CLEC16A (C-type lectin domain containing 16A), Sus scrofa

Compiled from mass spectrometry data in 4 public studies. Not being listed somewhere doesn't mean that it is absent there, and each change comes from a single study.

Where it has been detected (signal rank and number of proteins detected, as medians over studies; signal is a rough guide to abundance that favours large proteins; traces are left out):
- sperm — no. 1100 of 1800 (1 study)
- heart left ventricle — no. 1900 of 3500 (1 study)
- lung — no. 4100 of 6100 (1 study)

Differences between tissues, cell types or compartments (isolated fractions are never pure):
- gastrointestinal mucus of adult pig; jejunum vs proximal colon: 1.4-fold higher (n=3)